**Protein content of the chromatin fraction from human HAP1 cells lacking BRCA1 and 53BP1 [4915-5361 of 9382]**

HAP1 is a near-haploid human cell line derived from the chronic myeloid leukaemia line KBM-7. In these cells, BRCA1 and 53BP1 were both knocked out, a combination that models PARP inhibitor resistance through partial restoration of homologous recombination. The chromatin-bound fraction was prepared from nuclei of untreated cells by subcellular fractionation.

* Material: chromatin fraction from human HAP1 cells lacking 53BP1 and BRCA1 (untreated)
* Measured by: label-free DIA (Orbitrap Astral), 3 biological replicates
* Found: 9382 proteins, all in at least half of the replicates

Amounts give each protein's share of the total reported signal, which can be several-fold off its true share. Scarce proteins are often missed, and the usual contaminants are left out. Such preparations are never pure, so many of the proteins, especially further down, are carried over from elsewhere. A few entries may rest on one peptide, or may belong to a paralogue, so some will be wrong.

Probable ribosome biogenesis protein RLP24 (RSL24D1): 19 ppm; Kelch-like ECH-associated protein 1 (KEAP1): 19 ppm; Protein HIRA (HIRA): 19 ppm; Ral GTPase-activating protein subunit beta (RALGAPB): 19 ppm; 6-phosphofructo-2-kinase/fructose-2,6-bisphosphatase 3 (PFKFB3): 19 ppm; Guanine deaminase (GDA): 19 ppm; AP-1 complex subunit gamma-like 2 (AP1G2): 19 ppm; Zinc finger C2HC domain-containing protein 1A (ZC2HC1A): 19 ppm; Immunoglobulin superfamily member 8 (IGSF8): 19 ppm; Ribosomal protein S6 kinase beta-2 (RPS6KB2): 19 ppm; Beta-arrestin-1 (ARRB1): 19 ppm; E3 SUMO-protein ligase ZBED1 (ZBED1): 19 ppm; Surfeit locus protein 2 (SURF2): 19 ppm; VPS35 endosomal protein-sorting factor-like (VPS35L): 19 ppm; Serine/threonine-protein kinase greatwall (MASTL): 19 ppm; Kinesin-like protein KIF14 (KIF14): 19 ppm; Tropomodulin-2 (TMOD2): 19 ppm; Proto-oncogene tyrosine-protein kinase Src (SRC): 19 ppm; Centrosomal protein of 78 kDa (CEP78): 19 ppm; Cytospin-B (SPECC1): 19 ppm; Syntaxin-4 (STX4): 19 ppm; Plasma membrane calcium-transporting ATPase 4 (ATP2B4): 19 ppm; Spindle assembly abnormal protein 6 homolog (SASS6): 19 ppm; Heme oxygenase 1 (HMOX1): 19 ppm; Nonsense-mediated mRNA decay factor SMG5 (SMG5): 19 ppm; Mediator of RNA polymerase II transcription subunit 8 (MED8): 19 ppm.
MAP7 domain-containing protein 3 (MAP7D3): 19 ppm; Glycine amidinotransferase, mitochondrial (GATM): 19 ppm; Transcription factor E2-alpha (TCF3): 19 ppm; Adhesion G-protein coupled receptor V1 (ADGRV1): 19 ppm; Exocyst complex component 2 (EXOC2): 19 ppm; Integrator complex assembly factor WDR73 (WDR73): 19 ppm; Glucocorticoid modulatory element-binding protein 2 (GMEB2): 19 ppm; Sentrin-specific protease 1 (SENP1): 19 ppm; NADH dehydrogenase [ubiquinone] 1 subunit C2 (NDUFC2): 19 ppm; Methyl-CpG-binding domain protein 1 (MBD1): 19 ppm; ADP-ribosylation factor-like protein 6-interacting protein 1 (ARL6IP1): 19 ppm; Proline/serine-rich coiled-coil protein 1 (PSRC1): 19 ppm; F-box/LRR-repeat protein 12 (FBXL12): 19 ppm; Actin-related protein 6 (ACTR6): 19 ppm; 52 kDa repressor of the inhibitor of the protein kinase (THAP12): 19 ppm; Bridge-like lipid transfer protein family member 3B (BLTP3B/BLTP3A): 19 ppm; TATA-binding protein-associated factor 172 (BTAF1): 19 ppm; SPRY domain-containing protein 7 (SPRYD7): 19 ppm; Thioredoxin-interacting protein (TXNIP): 19 ppm; F-box only protein 7 (FBXO7): 19 ppm; Cytochrome P450 2U1 (CYP2U1): 19 ppm; General transcription factor IIH subunit 3 (GTF2H3): 19 ppm; Mitochondrial pyruvate carrier 1 (MPC1): 19 ppm; Mothers against decapentaplegic homolog 5 (SMAD5): 19 ppm; Cordon-bleu protein-like 1 (COBLL1): 19 ppm; UDP-N-acetylglucosamine transferase subunit ALG13 (ALG13): 19 ppm.
Ran-binding protein 10 (RANBP10): 19 ppm; Centrosomal protein of 131 kDa (CEP131): 19 ppm; Retinal rod rhodopsin-sensitive cGMP 3',5'-cyclic phosphodiesterase subunit delta (PDE6D): 19 ppm; Protein NCBP2AS2 (NCBP2AS2): 19 ppm; Cyclin-H (CCNH): 19 ppm; Fanconi-associated nuclease 1 (FAN1): 19 ppm; Uridine-cytidine kinase-like 1 (UCKL1): 19 ppm; Mitochondrial import inner membrane translocase subunit Tim8 A (TIMM8A): 19 ppm; Argininosuccinate synthase (ASS1): 19 ppm; Rho-associated protein kinase 1 (ROCK1): 19 ppm; Reticulophagy regulator 3 (RETREG3): 19 ppm; Cytochrome b-c1 complex subunit 6, mitochondrial (UQCRH): 19 ppm; F-box only protein 42 (FBXO42): 19 ppm; Histone-lysine N-methyltransferase SETD2 (SETD2): 19 ppm; Adenosine deaminase (ADA): 19 ppm; Fibulin-1 (FBLN1): 19 ppm; E3 SUMO-protein ligase NSE2 (NSMCE2): 19 ppm; Prostamide/prostaglandin F synthase (PRXL2B): 19 ppm; Lysosomal dipeptide transporter MFSD1 (MFSD1): 19 ppm; Unconventional myosin-Vb (MYO5B): 19 ppm; M-phase inducer phosphatase 3 (CDC25C): 19 ppm; Dehydrogenase/reductase SDR family member 13 (DHRS13): 19 ppm; Bax inhibitor 1 (TMBIM6): 19 ppm; Biogenesis of lysosome-related organelles complex 1 subunit 6 (BLOC1S6): 19 ppm; Protein HID1 (HID1): 19 ppm; CD44 antigen (CD44): 19 ppm.
Ras-related protein Rab-28 (RAB28): 19 ppm; Serine/threonine-protein kinase Chk2 (CHEK2): 19 ppm; Mitochondrial ornithine transporter 1 (SLC25A15): 19 ppm; Serine/threonine-protein kinase WNK4 (WNK4/WNK1/WNK2): 19 ppm; Dymeclin (DYM): 19 ppm; Transmembrane 7 superfamily member 3 (TM7SF3): 19 ppm; BAG family molecular chaperone regulator 4 (BAG4): 19 ppm; Neuroligin-1 (NLGN1): 19 ppm; Protein SPT2 homolog (SPTY2D1): 19 ppm; tRNA wybutosine-synthesizing protein 3 homolog (TYW3): 19 ppm; Peroxisomal trans-2-enoyl-CoA reductase (PECR): 19 ppm; Pogo transposable element with KRAB domain (POGK): 19 ppm; Sorting nexin-24 (SNX24): 19 ppm; F-box only protein 30 (FBXO30): 19 ppm; Mitochondrial assembly of ribosomal large subunit protein 1 (MALSU1): 19 ppm; Serine/threonine-protein kinase TBK1 (TBK1): 19 ppm; BSD domain-containing protein 1 (BSDC1): 19 ppm; Protein arginine N-methyltransferase 7 (PRMT7): 19 ppm; Dual specificity tyrosine-phosphorylation-regulated kinase 1A (DYRK1A): 19 ppm; Plexin-A1 (PLXNA1): 19 ppm; Breast cancer type 2 susceptibility protein (BRCA2): 19 ppm; Nuclear RNA export factor 2 (NXF2): 19 ppm; Kinesin light chain 4 (KLC4): 19 ppm; Protein Jade-1 (JADE1): 19 ppm; FH1/FH2 domain-containing protein 1 (FHOD1): 19 ppm; YTH domain-containing family protein 1 (YTHDF1): 19 ppm.
NEDD8 ultimate buster 1 (NUB1): 19 ppm; Up-regulator of cell proliferation (URGCP): 19 ppm; Protein FAM177A1 (FAM177A1): 19 ppm; Atrophin-1 (ATN1): 19 ppm; Trans-Golgi network integral membrane protein 2 (TGOLN2): 19 ppm; Target of Myb1 membrane trafficking protein (TOM1): 19 ppm; Pentatricopeptide repeat-containing protein 1, mitochondrial (PTCD1): 19 ppm; 3'-5' exoribonuclease 1 (ERI1): 19 ppm; Ribosomal protein uL24-like (RPL26L1): 19 ppm; Structural maintenance of chromosomes protein 1B (SMC1B): 19 ppm; Ras-related protein Rab-24 (RAB24): 19 ppm; Rab5 GDP/GTP exchange factor (RABGEF1): 19 ppm; Sec1 family domain-containing protein 2 (SCFD2): 19 ppm; RalA-binding protein 1 (RALBP1): 19 ppm; Protein FAM234B (FAM234B): 19 ppm; CD9 antigen (CD9): 19 ppm; Disintegrin and metalloproteinase domain-containing protein 9 (ADAM9): 19 ppm; Aldo-keto reductase family 1 member C3 (AKR1C3/AKR1C2): 19 ppm; Anoctamin-10 (ANO10): 19 ppm; Testin (TES): 19 ppm; Protein Smaug homolog 2 (SAMD4B): 19 ppm; Uncharacterized protein C1orf226 (C1orf226): 19 ppm; DNA polymerase beta (POLB): 19 ppm; Zinc finger protein 580 (ZNF580): 19 ppm; Actin-like protein 8 (ACTL8): 19 ppm; Mitotic-spindle organizing protein 2B (MZT2B/MZT2A): 19 ppm.
SNARE-associated protein Snapin (SNAPIN): 19 ppm; Neurogranin (NRGN): 19 ppm; NADH dehydrogenase [ubiquinone] iron-sulfur protein 8, mitochondrial (NDUFS8): 19 ppm; Ubiquinol-cytochrome c reductase complex assembly factor 5 (UQCC5): 18 ppm; Ubiquitin thioesterase otulin (OTULIN): 18 ppm; Supervillin (SVIL): 18 ppm; Ribonuclease P protein subunit p20 (POP7): 18 ppm; ATPase family gene 2 protein homolog B (AFG2B): 18 ppm; Atypical kinase COQ8B, mitochondrial (COQ8B): 18 ppm; Ankycorbin (RAI14): 18 ppm; Embryonic polyadenylate-binding protein 2 (PABPN1L/PABPN1/BCL2L2): 18 ppm; Acetyl-coenzyme A synthetase, cytoplasmic (ACSS2): 18 ppm; PR domain zinc finger protein 2 (PRDM2): 18 ppm; E3 ubiquitin-protein ligase FANCL (FANCL): 18 ppm; Ankyrin repeat domain-containing protein 11 (ANKRD11): 18 ppm; Charged multivesicular body protein 1b (CHMP1B): 18 ppm; Probable RNA polymerase II nuclear localization protein SLC7A6OS (SLC7A6OS): 18 ppm; Mismatch repair endonuclease PMS2 (PMS2): 18 ppm; POU domain, class 2, transcription factor 2 (POU2F2/POU2F1): 18 ppm; E3 ubiquitin-protein ligase CBL-B (CBLB): 18 ppm; 2-oxoglutarate and iron-dependent oxygenase domain-containing protein 3 (OGFOD3): 18 ppm; Pre-B-cell leukemia transcription factor 2 (PBX2): 18 ppm; HMG box transcription factor BBX (BBX): 18 ppm; Dedicator of cytokinesis protein 11 (DOCK11): 18 ppm; Spastin (SPAST): 18 ppm; Kinase D-interacting substrate of 220 kDa (KIDINS220): 18 ppm.
Peroxisomal membrane protein 4 (PXMP4): 18 ppm; Dystonin (DST): 18 ppm; Phosphatidylserine decarboxylase proenzyme, mitochondrial (PISD): 18 ppm; Protein N-terminal glutamine amidohydrolase (NTAQ1): 18 ppm; Limb region 1 protein homolog (LMBR1): 18 ppm; CTTNBP2 N-terminal-like protein (CTTNBP2NL): 18 ppm; Leucine-rich repeat-containing protein 42 (LRRC42): 18 ppm; S-adenosyl-L-methionine-dependent tRNA 4-demethylwyosine synthase TYW1 (TYW1): 18 ppm; Syntaxin-binding protein 4 (STXBP4): 18 ppm; Zinc finger transcription factor Trps1 (TRPS1): 18 ppm; Dual specificity protein kinase CLK3 (CLK3): 18 ppm; Nuclear protein MDM1 (MDM1): 18 ppm; Calcium uptake protein 2, mitochondrial (MICU2): 18 ppm; Mannosyl-oligosaccharide 1,2-alpha-mannosidase IB (MAN1A2): 18 ppm; High affinity cAMP-specific and IBMX-insensitive 3',5'-cyclic phosphodiesterase 8A (PDE8A): 18 ppm; Lysophospholipid acyltransferase 5 (LPCAT3): 18 ppm; Lymphatic vessel endothelial hyaluronic acid receptor 1 (LYVE1): 18 ppm, seen in 2 of 3; Melanoma-associated antigen D4 (MAGED4): 18 ppm; AF4/FMR2 family member 2 (AFF2): 18 ppm; Thioredoxin-like protein 4B (TXNL4B): 18 ppm; Forkhead box protein M1 (FOXM1): 18 ppm; Mitochondrial ubiquitin ligase activator of NFKB 1 (MUL1): 18 ppm; Polyhomeotic-like protein 3 (PHC3): 18 ppm; Cyclin-D1-binding protein 1 (CCNDBP1): 18 ppm; Cyclic AMP-responsive element-binding protein 3-like protein 3 (CREB3L3): 18 ppm; Polyhomeotic-like protein 2 (PHC2): 18 ppm.
ORC ubiquitin ligase 1 (OBI1): 18 ppm; Bromodomain-containing protein 8 (BRD8): 18 ppm; Serine/threonine-protein kinase A-Raf (ARAF/BRAF): 18 ppm; N-acetylaspartate synthetase (NAT8L): 18 ppm; Kinesin-like protein KIF13B (KIF13B): 18 ppm; Wolframin (WFS1): 18 ppm; MTOR-associated protein MEAK7 (MEAK7): 18 ppm; Zinc finger MYND domain-containing protein 11 (ZMYND11): 18 ppm; G patch domain-containing protein 11 (GPATCH11): 18 ppm; BCL2/adenovirus E1B 19 kDa protein-interacting protein 3 (BNIP3): 18 ppm; Peptidyl-prolyl cis-trans isomerase G (PPIG): 18 ppm; Zinc finger protein 22 (ZNF22): 18 ppm; Proline-rich protein 4 (PRR4): 18 ppm, seen in 2 of 3; Serine/threonine-protein kinase 17A (STK17A): 18 ppm; General transcription factor 3C polypeptide 6 (GTF3C6): 18 ppm; Serine/threonine-protein phosphatase 2A regulatory subunit B'' subunit alpha (PPP2R3A/PPP2R3B): 18 ppm; Divergent protein kinase domain 1B (DIPK1B): 18 ppm; Vacuolar protein sorting-associated protein 72 homolog (VPS72): 18 ppm; Ribosome assembly protein METTL17, mitochondrial (METTL17): 18 ppm; Natural cytotoxicity triggering receptor 3 ligand 1 (NCR3LG1): 18 ppm; von Hippel-Lindau disease tumor suppressor (VHL): 18 ppm; Mastermind-like protein 1 (MAML1): 18 ppm; AT-rich interactive domain-containing protein 4A (ARID4A): 18 ppm; Serine/threonine-protein kinase WNK3 (WNK3/WNK1/WNK2): 18 ppm; Centrosome-associated protein 350 (CEP350): 18 ppm; Histone-lysine N-methyltransferase 2C (KMT2C): 18 ppm.
AP-1 complex subunit sigma-1A (AP1S1): 18 ppm; Inhibitor of growth protein 4 (ING4): 18 ppm; WD repeat-containing protein 11 (WDR11): 18 ppm; Zinc finger CCHC-type and RNA-binding motif-containing protein 1 (ZCRB1): 18 ppm; SLIT and NTRK-like protein 2 (SLITRK2): 18 ppm; Transcription initiation factor TFIID subunit 7 (TAF7): 18 ppm; Uncharacterized protein C9orf40 (C9orf40): 18 ppm; SPOC domain-containing protein 1 (SPOCD1): 18 ppm, seen in 2 of 3; Cytochrome c oxidase copper chaperone (COX17): 18 ppm; 3-hydroxy-3-methylglutaryl-coenzyme A reductase (HMGCR): 18 ppm; Xylulose kinase (XYLB): 18 ppm; Cytosolic iron-sulfur assembly component 2A (CIAO2A): 18 ppm; Protein FAM3A (FAM3A): 18 ppm; Protein NEDD1 (NEDD1): 18 ppm; Serine/threonine-protein kinase WNK2 (WNK2): 18 ppm; ASNSD1 upstream open reading frame protein (ASDURF): 18 ppm; Serine/threonine-protein kinase TAO3 (TAOK3): 18 ppm; Bromodomain-containing protein 7 (BRD7): 18 ppm; Uncharacterized protein C15orf39 (C15orf39): 18 ppm; Splicing factor Cactin (CACTIN): 18 ppm; Methyltransferase-like 26 (METTL26): 18 ppm; DNA fragmentation factor subunit beta (DFFB): 18 ppm; Protein Aster-A (GRAMD1A): 18 ppm; Spermatogenesis-defective protein 39 homolog (VIPAS39): 18 ppm; SHC-transforming protein 1 (SHC1): 18 ppm; Interferon-stimulated 20 kDa exonuclease-like 2 (ISG20L2): 18 ppm.
Zinc transporter ZIP1 (SLC39A1): 18 ppm; Phosphopantothenoylcysteine decarboxylase (PPCDC): 18 ppm; Mitofusin-1 (MFN1): 18 ppm; NEDD4-like E3 ubiquitin-protein ligase WWP2 (WWP2): 18 ppm; AP2-associated protein kinase 1 (AAK1): 18 ppm; Pleckstrin homology domain-containing family G member 3 (PLEKHG3): 18 ppm; Conserved oligomeric Golgi complex subunit 1 (COG1): 18 ppm; RAD51-associated protein 1 (RAD51AP1): 18 ppm; Uridine-cytidine kinase 1 (UCK1): 18 ppm; CD151 antigen (CD151): 18 ppm; Transmembrane protein 70, mitochondrial (TMEM70): 18 ppm; Epidermal growth factor receptor kinase substrate 8 (EPS8): 18 ppm; Transcriptional enhancer factor TEF-3 (TEAD4): 18 ppm; Mitochondrial amidoxime-reducing component 1 (MTARC1): 18 ppm; FYVE, RhoGEF and PH domain-containing protein 1 (FGD1): 18 ppm; HEAT repeat-containing protein 5A (HEATR5A): 18 ppm; 2-(3-amino-3-carboxypropyl)histidine synthase subunit 2 (DPH2): 18 ppm; Zinc finger protein 12 (ZNF12): 18 ppm; F-box only protein 4 (FBXO4): 18 ppm; BTB/POZ domain-containing protein KCTD15 (KCTD15): 18 ppm; Smoothelin (SMTN): 18 ppm; Phospholipid-transporting ATPase ABCA3 (ABCA3): 18 ppm; Zinc finger CCHC domain-containing protein 17 (ZCCHC17): 18 ppm; Syntaxin-6 (STX6): 18 ppm; Vesicle transport protein SFT2B (SFT2D2): 18 ppm; Trimeric intracellular cation channel type B (TMEM38B): 18 ppm.
Oxidoreductase NAD-binding domain-containing protein 1 (OXNAD1): 18 ppm; Mothers against decapentaplegic homolog 3 (SMAD3): 18 ppm; Leucine-rich repeat-containing protein 41 (LRRC41): 18 ppm; Kinesin-like protein KIF3A (KIF3A): 18 ppm; Serine hydrolase RBBP9 (RBBP9): 18 ppm; Endogenous retrovirus group K member 8 Gag polyprotein (ERVK-8/ERVK-9/ERVK-7/…): 17 ppm; Lambda-crystallin homolog (CRYL1): 17 ppm; Ribonuclease H1 (RNASEH1): 17 ppm; Neurobeachin-like protein 1 (NBEAL1): 17 ppm; WW domain-containing adapter protein with coiled-coil (WAC): 17 ppm; TAF6-like RNA polymerase II p300/CBP-associated factor-associated factor 65 kDa subunit 6L (TAF6L): 17 ppm; TOM1-like protein 2 (TOM1L2): 17 ppm; cAMP-dependent protein kinase catalytic subunit beta (PRKACB): 17 ppm; Peptidyl-prolyl cis-trans isomerase FKBP1B (FKBP1B): 17 ppm; Esterase OVCA2 (OVCA2): 17 ppm; ERC protein 2 (ERC2/ERC1): 17 ppm; Breast cancer metastasis-suppressor 1-like protein (BRMS1L): 17 ppm; E3 SUMO-protein ligase ZNF451 (ZNF451): 17 ppm; Proton-coupled zinc antiporter SLC30A5 (SLC30A5): 17 ppm; Chromosome transmission fidelity protein 8 homolog (CHTF8): 17 ppm; Endoplasmic reticulum mannosyl-oligosaccharide 1,2-alpha-mannosidase (MAN1B1): 17 ppm; G-protein coupled receptor-associated protein LMBRD2 (LMBRD2): 17 ppm; Neutral cholesterol ester hydrolase 1 (NCEH1): 17 ppm; DNA-binding protein RFX7 (RFX7): 17 ppm; Ankyrin repeat and KH domain-containing protein 1 (ANKHD1): 17 ppm; N-alpha-acetyltransferase 40 (NAA40): 17 ppm.
Proline and serine-rich protein 2 (PROSER2): 17 ppm; Centromere protein L (CENPL): 17 ppm; ELL-associated factor 2 (EAF2/EAF1): 17 ppm; 3-ketodihydrosphingosine reductase (KDSR): 17 ppm; SH3 domain-containing kinase-binding protein 1 (SH3KBP1): 17 ppm; Rab-like protein 2A (RABL2A/RABL2B): 17 ppm; UL16-binding protein 2 (ULBP2): 17 ppm; F-box only protein 3 (FBXO3): 17 ppm; Calmodulin-regulated spectrin-associated protein 3 (CAMSAP3): 17 ppm; RB1-inducible coiled-coil protein 1 (RB1CC1): 17 ppm; CD81 antigen (CD81): 17 ppm; Splicing regulator ARVCF (ARVCF): 17 ppm; F-box only protein 46 (FBXO46): 17 ppm; WD repeat-containing protein 81 (WDR81): 17 ppm; Sentrin-specific protease 8 (SENP8): 17 ppm; Death-associated protein kinase 1 (DAPK1): 17 ppm; Deubiquitinase DESI2 (DESI2): 17 ppm; Ran guanine nucleotide release factor (RANGRF): 17 ppm; MIT domain-containing protein 1 (MITD1): 17 ppm; E2F-associated phosphoprotein (EAPP): 17 ppm; Cytoplasmic tRNA 2-thiolation protein 2 (CTU2): 17 ppm; GRIP and coiled-coil domain-containing protein 2 (GCC2): 17 ppm; Cyclic AMP-dependent transcription factor ATF-2 (ATF2/ATF7): 17 ppm; Alpha-1,2-mannosyltransferase ALG9 (ALG9): 17 ppm; Protein farnesyltransferase/geranylgeranyltransferase type-1 subunit alpha (FNTA): 17 ppm; Nonsense-mediated mRNA decay factor SMG9 (SMG9): 17 ppm.
Sarcolemmal membrane-associated protein (SLMAP): 17 ppm; NADPH-dependent diflavin oxidoreductase 1 (NDOR1): 17 ppm; Next to BRCA1 gene 1 protein (NBR1): 17 ppm; Forkhead box protein J3 (FOXJ3): 17 ppm; DNA repair endonuclease XPF (ERCC4): 17 ppm; Antigen peptide transporter 1 (TAP1): 17 ppm; Protein YIPF1 (YIPF1): 17 ppm; Chromodomain-helicase-DNA-binding protein 9 (CHD9/CHD6/CHD7): 17 ppm; BRCA1-A complex subunit RAP80 (UIMC1): 17 ppm; Myosin-7B (MYH7B/MYH3/MYH9/…): 17 ppm; cGMP-specific 3',5'-cyclic phosphodiesterase (PDE5A): 17 ppm; E3 ubiquitin-protein ligase RNF213 (RNF213): 17 ppm; Exonuclease 3'-5' domain-containing protein 2 (EXD2): 17 ppm; BTB/POZ domain-containing protein KCTD5 (KCTD5): 17 ppm; 6-pyruvoyl tetrahydrobiopterin synthase (PTS): 17 ppm; UPF0669 protein C6orf120 (C6orf120): 17 ppm; Ankyrin-1 (ANK1): 17 ppm; Arrestin domain-containing protein 1 (ARRDC1): 17 ppm; Disintegrin and metalloproteinase domain-containing protein 17 (ADAM17): 17 ppm; Cyclin-dependent kinase 8 (CDK8/CDK19): 17 ppm; Conserved oligomeric Golgi complex subunit 8 (COG8): 17 ppm; tRNA selenocysteine 1-associated protein 1 (TRNAU1AP): 17 ppm; Protein lin-9 homolog (LIN9): 17 ppm; Lysophosphatidylcholine acyltransferase 2 (LPCAT2): 17 ppm; Transcription elongation factor A protein-like 3 (TCEAL3): 17 ppm; Charged multivesicular body protein 6 (CHMP6): 17 ppm.
Transcription factor Jun (JUN/JUND): 17 ppm; BCAS3 microtubule associated cell migration factor (BCAS3): 17 ppm; Cyclic AMP-dependent transcription factor ATF-7 (ATF7): 17 ppm; Zinc finger protein Rlf (RLF): 17 ppm; Putative RNA polymerase II subunit B1 CTD phosphatase RPAP2 (RPAP2): 17 ppm; Transcription factor AP-4 (TFAP4): 17 ppm; Cytosolic arginine sensor for mTORC1 subunit 2 (CASTOR2): 17 ppm; Lysophospholipase D GDPD1 (GDPD1): 17 ppm; Peptide chain release factor 1, mitochondrial (MTRF1): 17 ppm; Baculoviral IAP repeat-containing protein 2 (BIRC2): 17 ppm; Nectin-3 (NECTIN3): 17 ppm; Transcriptional activator Myb (MYB): 17 ppm; Cleavage and polyadenylation specificity factor subunit 4 (CPSF4): 17 ppm; Golgi-associated kinase 1B (GASK1B): 17 ppm; Ligand-dependent nuclear receptor-interacting factor 1 (LRIF1): 17 ppm; E3 ubiquitin-protein ligase UBR1 (UBR1): 17 ppm; RNA polymerase II elongation factor ELL2 (ELL2): 17 ppm; Protein phosphatase inhibitor 2 (PPP1R2): 17 ppm; Lysine-specific demethylase 9 (RSBN1/RSBN1L): 17 ppm; Ribosomal biogenesis factor (RBIS): 17 ppm; Sodium/nucleoside cotransporter 2 (SLC28A2): 17 ppm, seen in 2 of 3; Bombesin receptor-activated protein C6orf89 (C6orf89): 17 ppm; Tubulin polymerization-promoting protein (TPPP): 17 ppm; DNA repair protein RAD51 homolog 1 (RAD51): 17 ppm; Peroxisomal targeting signal 1 receptor (PEX5): 17 ppm; Eukaryotic translation initiation factor 4E transporter (EIF4ENIF1): 17 ppm.
Serine/threonine-protein phosphatase 6 regulatory ankyrin repeat subunit A (ANKRD28): 17 ppm; Bis(5'-adenosyl)-triphosphatase ENPP4 (ENPP4): 17 ppm; Mis18-binding protein 1 (MIS18BP1): 17 ppm; Keratinocyte-associated transmembrane protein 2 (KCT2): 17 ppm; Dihydroorotate dehydrogenase (quinone), mitochondrial (DHODH): 17 ppm; DDB1- and CUL4-associated factor 16 (DCAF16): 17 ppm; Protein unc-13 homolog B (UNC13B): 17 ppm; Transmembrane protein 87A (TMEM87A): 17 ppm; 40-kDa huntingtin-associated protein (F8A1): 17 ppm; Iron-sulfur cluster co-chaperone protein HscB (HSCB): 17 ppm; Tight junction-associated protein 1 (TJAP1): 17 ppm; Adrenocortical dysplasia protein homolog (ACD): 17 ppm; Uracil phosphoribosyltransferase homolog (UPRT): 17 ppm; Filamin A-interacting protein 1-like (FILIP1L): 17 ppm; Serine racemase (SRR): 17 ppm; Inhibitor of nuclear factor kappa-B kinase subunit epsilon (IKBKE/TBK1): 17 ppm; COMM domain-containing protein 9 (COMMD9): 17 ppm; Conserved oligomeric Golgi complex subunit 7 (COG7): 17 ppm; Glutamine-dependent NAD(+) synthetase (NADSYN1): 17 ppm; E3 ubiquitin-protein ligase RLIM (RLIM): 17 ppm; Choline/ethanolamine transporter FLVCR1 (FLVCR1): 17 ppm; Ceramide synthase 6 (CERS6): 17 ppm; Mediator of RNA polymerase II transcription subunit 13-like (MED13L): 17 ppm; AN1-type zinc finger protein 1 (ZFAND1): 17 ppm; Protein S100-A11 (S100A11): 17 ppm; Anoctamin-6 (ANO6): 17 ppm.
Sulfide:quinone oxidoreductase, mitochondrial (SQOR): 17 ppm; E3 ubiquitin-protein ligase Praja-2 (PJA2): 17 ppm; RING finger protein unkempt homolog (UNK): 17 ppm; Transcription factor AP-2-alpha (TFAP2A/TFAP2D/TFAP2C): 17 ppm; Long-chain-fatty-acid--CoA ligase 6 (ACSL6): 17 ppm; Cysteine-rich and transmembrane domain-containing protein 1 (CYSTM1): 17 ppm; Rap guanine nucleotide exchange factor 6 (RAPGEF6): 17 ppm; Eukaryotic translation initiation factor 4E-binding protein 2 (EIF4EBP2): 17 ppm; DNL-type zinc finger protein (DNLZ): 17 ppm; Bromo adjacent homology domain-containing 1 protein (BAHD1): 17 ppm; HAUS augmin-like complex subunit 7 (HAUS7): 17 ppm; Zinc finger HIT domain-containing protein 3 (ZNHIT3): 17 ppm; tRNA (uracil-5-)-methyltransferase homolog A (TRMT2A): 17 ppm; Ran-binding protein 6 (RANBP6): 17 ppm; MAP3K12-binding inhibitory protein 1 (MBIP): 17 ppm; Palmitoyltransferase ZDHHC5 (ZDHHC5): 17 ppm; Polypeptide N-acetylgalactosaminyltransferase 1 (GALNT1): 17 ppm; Endonuclease domain-containing 1 protein (ENDOD1): 17 ppm; Probable RNA-binding protein EIF1AD (EIF1AD): 17 ppm; Glucosaminyl-phosphatidylinositol-acyltransferase PIGW (PIGW): 17 ppm; Transcriptional-regulating factor 1 (TRERF1): 17 ppm; Cellular retinoic acid-binding protein 1 (CRABP1): 17 ppm; Receptor-type tyrosine-protein phosphatase epsilon (PTPRE): 17 ppm; CaM kinase-like vesicle-associated protein (CAMKV): 17 ppm; 12S rRNA N(4)-cytidine methyltransferase METTL15 (METTL15): 17 ppm; Dysbindin (DTNBP1): 17 ppm.
Histone-lysine N-methyltransferase SUV39H1 (SUV39H1): 17 ppm; Nuclear protein AMMECR1 (AMMECR1): 16 ppm; Serine/threonine-protein kinase D3 (PRKD3): 16 ppm; Peroxisome assembly protein 12 (PEX12): 16 ppm; REST corepressor 2 (RCOR2): 16 ppm; Centrosomal protein of 135 kDa (CEP135): 16 ppm; CAAX prenyl protease 2 (RCE1): 16 ppm; Proline dehydrogenase 1, mitochondrial (PRODH): 16 ppm; Mitochondrial coenzyme A diphosphatase NUDT8 (NUDT8): 16 ppm; Phosphatidylinositol 3-kinase regulatory subunit beta (PIK3R2): 16 ppm; Kelch-like protein 18 (KLHL18): 16 ppm; Cell division control protein 6 homolog (CDC6): 16 ppm; Large ribosomal subunit protein bL34m (MRPL34): 16 ppm; Protein FAM162A (FAM162A): 16 ppm; Rho guanine nucleotide exchange factor 26 (ARHGEF26): 16 ppm; Transcription initiation factor TFIID subunit 3 (TAF3): 16 ppm; Kinesin-like protein KIF7 (KIF7): 16 ppm; Stonin-1 (STON1): 16 ppm; Trafficking protein particle complex subunit 13 (TRAPPC13): 16 ppm; Inositol-trisphosphate 3-kinase A (ITPKA/ITPKB): 16 ppm; Leucine-rich repeat and calponin homology domain-containing protein 4 (LRCH4): 16 ppm; Cdc42 effector protein 2 (CDC42EP2): 16 ppm; PDZ domain-containing protein 8 (PDZD8): 16 ppm; Protein piccolo (PCLO): 16 ppm; Coiled-coil domain-containing protein 92 (CCDC92): 16 ppm; LIM domain-binding protein 2 (LDB2/LDB1): 16 ppm.
AFG1-like ATPase (AFG1L): 16 ppm; Mediator of RNA polymerase II transcription subunit 12 (MED12): 16 ppm; Selenoprotein K (SELENOK): 16 ppm; Histone acetyltransferase KAT2A (KAT2A): 16 ppm; Carbonic anhydrase-related protein (CA8): 16 ppm.